# Chaetomium thermophilum CTHT_0059780 (Proteasome subunit beta)

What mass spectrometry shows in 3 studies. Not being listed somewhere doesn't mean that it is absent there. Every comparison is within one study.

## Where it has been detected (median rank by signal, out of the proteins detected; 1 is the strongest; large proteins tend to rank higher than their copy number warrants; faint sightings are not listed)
cultured cells	rank 940 of 5000 (1 study)
mycelium	rank 1400 of 3700 (1 study)

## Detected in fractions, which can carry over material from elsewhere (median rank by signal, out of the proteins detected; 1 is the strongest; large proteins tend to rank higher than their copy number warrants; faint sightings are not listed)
cultured cells, high-molecular-weight SEC fractions	rank 160 of 3000 (1 study)